Streptococcus pneumoniae iron-compound ABC transporter iron-compound-binding protein (SP_1872) [sp_1872]

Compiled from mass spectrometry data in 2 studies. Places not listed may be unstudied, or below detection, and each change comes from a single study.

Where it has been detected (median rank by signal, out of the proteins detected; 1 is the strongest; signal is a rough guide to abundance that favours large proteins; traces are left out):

* cultured cells: #190 of 1100 (2 studies, 58 to 330)

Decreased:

* in vivo-mimicking metal medium (IVM-CDM) vs standard CDM [Streptococcus pneumoniae strain BHN100 cultured to exponential phase]: 15-fold (n=3)
* in vivo-mimicking metal medium (IVM-CDM) vs standard CDM [Streptococcus pneumoniae strain BHN418 cultured to exponential phase]: 23-fold (n=3)